# Escherichia coli ndk – Nucleoside diphosphate kinase

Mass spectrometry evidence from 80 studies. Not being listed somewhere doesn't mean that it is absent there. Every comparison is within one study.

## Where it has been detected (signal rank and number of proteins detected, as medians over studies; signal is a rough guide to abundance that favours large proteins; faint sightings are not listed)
biofilm; #150 of 2100 (2 studies, 120 to 190)
cultured cells (Escherichia coli with Piromyces finnis); #190 of 1600 (1 study)
cultured cells; #250 of 1700 (66 studies, middle half 130 to 410)
cultured cells (Escherichia coli with Escherichia phage hildybeyeler); #300 of 2400 (1 study)
cultured cells (Escherichia coli with Escherichia virus T7); #390 of 2700 (1 study)
adhered cells; #280 of 1000 (1 study)
cultured cells (Escherichia coli with Eggerthella lenta); #850 of 1300 (1 study)
SNU-C5 cells (Homo sapiens with Escherichia coli); #5900 of 9100 (1 study)

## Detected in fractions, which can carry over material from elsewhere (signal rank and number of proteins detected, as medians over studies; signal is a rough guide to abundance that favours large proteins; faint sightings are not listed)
cultured cells, soluble fraction; #160 of 2100 (1 study)
cultured cells, insoluble fraction; #260 of 1900 (3 studies, 250 to 320)
cultured cells, soluble high molecular weight fraction; #290 of 1800 (1 study)
cultured cells, 20S particles; #300 of 1100 (1 study)
culture medium (Escherichia phage lambda with Escherichia coli); #340 of 1500 (1 study)
cultured cells, protein aggregates; #500 of 2400 (1 study)

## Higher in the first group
Escherichia coli MG1655 cells grown in LB | dnaKJ deletion vs wild type | 2.5-fold (n=2)
Escherichia coli MG1655 cells grown in LB | dnaKJ and lon deletion vs wild type | 1.9-fold (n=2)
uropathogenic Escherichia coli CFT073 cells grown in MOPS glucose minimal medium | aerobic vs anaerobic growth, wild type | 8.5-fold (n=3)
Escherichia coli K-12 MG1655 cells grown in MOPS glucose minimal medium | aerobic vs anaerobic growth, wild type | 6.3-fold (n=3)
Escherichia coli K-12 MG1655 cells grown in Gutnick minimal medium and nitrogen-starved for 24 h | hfq deletion vs wild type | 1.5-fold (n=3)
Escherichia coli BW25113 cells grown anaerobically in LB with nitrate | mnmA deletion vs wild type | 1.5-fold (n=3)
Escherichia coli ATCC 25922 cells grown in LB to early stationary phase | corramycin (0.125x MIC) vs DMSO | 1.7-fold (n=4)
engineered formatotrophic Escherichia coli K4 strains carrying the mevalonate pathway plasmid | evolved K4Me2 vs K4e parental strain, during mevalonate production | 1.6-fold (n=4)
engineered formatotrophic Escherichia coli K4 strains | K4M* strain vs K4e parental strain | 1.9-fold (n=3)
engineered formatotrophic Escherichia coli K4 strains | evolved K4Me1 vs K4e parental strain | 1.7-fold (n=3)
engineered formatotrophic Escherichia coli K4 strains | evolved K4Me2 vs K4e parental strain | 2.5-fold (n=3)
human SNU-C5 colorectal cancer cells | EPEC-0 infection (2 h) vs uninfected | 2.7-fold (n=2)
human SNU-C5 colorectal cancer cells | EPEC-1 infection (2 h) vs uninfected | 12-fold (n=2)
human SNU-C5 colorectal cancer cells | EPEC-2 infection (2 h) vs uninfected | 9.2-fold (n=2)
human SNU-C5 colorectal cancer cells | EPEC-1 TirAA infection (2 h) vs uninfected | 14-fold (n=2)

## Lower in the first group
Escherichia coli cells | pta mutant vs wild type | 1.6-fold (n=3)
Escherichia coli W3110 Δrha cells carrying a rhamnose-inducible expression vector, grown in LB | periplasmic hGH production (DsbA signal peptide) vs empty vector | 2-fold (n=3)
Escherichia coli K-12 DH5α cells grown in M9LB medium | early stationary phase vs exponential phase | 1.9-fold (n=3)
OOPS interphase (protein-RNA adducts) from UV-cross-linked Escherichia coli K-12 DH5α cells grown in M9LB medium | early stationary phase vs exponential phase | 2.3-fold (n=3)
Escherichia coli K-12 MG1655 cells grown in Gutnick minimal medium and nitrogen-starved for 24 h | sdsR deletion vs wild type | 2.3-fold (n=3)
Escherichia coli ATCC 25922 grown to early stationary phase in Mueller-Hinton broth | nitroxoline-resistant mutant M1 vs wild type | 1.8-fold (n=4)
Escherichia coli ATCC 25922 grown to early stationary phase in Mueller-Hinton broth | nitroxoline-resistant mutant M7 vs wild type | 2.1-fold (n=4)
Escherichia coli ATCC 25922 grown to early stationary phase in Mueller-Hinton broth | nitroxoline-resistant mutant M10 vs wild type | 2.1-fold (n=4)
Escherichia coli K-12 MG1655 cultures | lon E240K suppressor vs rnpA49 parent, both at 30 C | 1.6-fold (n=2)
Escherichia coli K-12 MG1655 cultures | lon E240K suppressor vs rnpA49 parent, both at 40 C | 1.7-fold (n=2)
Escherichia coli K-12 MG1655 cultures | 5x rnpA49 amplification vs rnpA49 parent, both at 30 C | 1.4-fold (n=2)
soluble fraction of E. coli delta metC cells grown in minimal medium to stationary phase | Resc4 expression vs natural metC expression | 1.7-fold (n=3)

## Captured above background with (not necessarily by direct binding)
photoaffinity probe streptavidin pull-downs from Escherichia coli K-12 lysate | phosphohistidine analog probe pull-down vs methyl control probe pull-down | 3.4-fold (n=3)
soluble lysate of Escherichia coli on Ni-NTA columns | Resc4 pull-down vs column without bait | 3.4-fold (n=2)

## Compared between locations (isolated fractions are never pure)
Escherichia coli cultured cells | outer membrane vesicles vs parent whole bacteria | 27-fold higher (n=3)